Arabidopsis thaliana BCAT5 Branched-chain-amino-acid aminotransferase 5, chloroplastic

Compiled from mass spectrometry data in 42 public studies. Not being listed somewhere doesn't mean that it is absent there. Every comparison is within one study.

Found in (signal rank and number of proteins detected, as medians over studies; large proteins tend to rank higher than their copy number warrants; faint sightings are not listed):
cell suspension culture: #1200 of 4800 (1 study)
root: #1400 of 5700 (6 studies, 380 to 2000)
seed: #2300 of 7800 (1 study)
shoot: #1900 of 5200 (4 studies, 1400 to 2300)
seedling: #2000 of 5000 (11 studies, middle half 1700 to 2600)
rosette: #1600 of 3100 (4 studies, 910 to 2800)
cultured cells: #2100 of 5100 (2 studies, 1500 to 2600)
whole plant: #2000 of 4600 (5 studies, 1700 to 7000)
leaf: #1700 of 3200 (6 studies, 1100 to 2800)
leaf epidermis (Arabidopsis thaliana with Fusarium graminearum): #2300 of 3600 (1 study)
leaf epidermis: #2400 of 3700 (1 study)

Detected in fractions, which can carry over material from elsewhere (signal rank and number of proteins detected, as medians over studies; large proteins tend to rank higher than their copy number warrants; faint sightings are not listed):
hypocotyl, cytosol: #680 of 2900 (1 study)

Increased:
dry seeds of Arabidopsis thaliana; YFP-AFP2 overexpression vs dwa1 dwa2 double mutant, both in dwa1 dwa2 background: quantified only in YFP-AFP2 dwa1 dwa2 (n=3)
leaves of hydroponically grown Arabidopsis thaliana plants carrying dexamethasone-inducible Agrobacterium ipt (DEX:IPT); cold (5 °C, 7 days) in the dark vs 20 °C at standard light, both with dexamethasone: 5.2-fold
whole seedlings of Arabidopsis thaliana Col-0 grown 3 days in the dark; 24 h white light vs 0 h (etiolated): 1.5-fold (n=3)
whole seedlings of Arabidopsis thaliana Col-0 grown 3 days in the dark; 48 h white light vs 0 h (etiolated): 1.8-fold (n=3)
whole seedlings of Arabidopsis thaliana Col-0 grown 3 days in the dark; 72 h white light vs 0 h (etiolated): 2.4-fold (n=3)
seedlings of Arabidopsis thaliana Col-0; 150 mM NaCl for 2 days vs untreated, in Col-0: 2.9-fold (n=3)
6-day-old Arabidopsis thaliana Col-0 seedlings; lincomycin vs untreated, in Col-0: 1.5-fold (n=3)

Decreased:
leaves of 28-day-old Arabidopsis thaliana plants; pNHP2 line vs wild type: 1.6-fold (n=3)
whole Arabidopsis thaliana plants; var1-1 mutant vs wild type, under cold stress at 12 °C: 2.1-fold (n=3)
Arabidopsis thaliana plants; nitrogen starvation vs control with nitrogen, in atg5 knockout: 1.8-fold (n=4)